**calpain-1 catalytic subunit (NP_001038137.2), Gallus gallus**

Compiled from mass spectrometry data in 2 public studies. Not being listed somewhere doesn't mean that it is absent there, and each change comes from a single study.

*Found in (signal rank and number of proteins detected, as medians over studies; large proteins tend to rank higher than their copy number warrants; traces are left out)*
egg tooth — rank 360 of 1400 (1 study)
upper beak epithelium — rank 370 of 1500 (1 study)
DF-1 cells — rank 1900 of 2800 (1 study)
DF-1 cells (Gallus gallus with Infectious bursal disease virus) — rank 2000 of 2900 (1 study)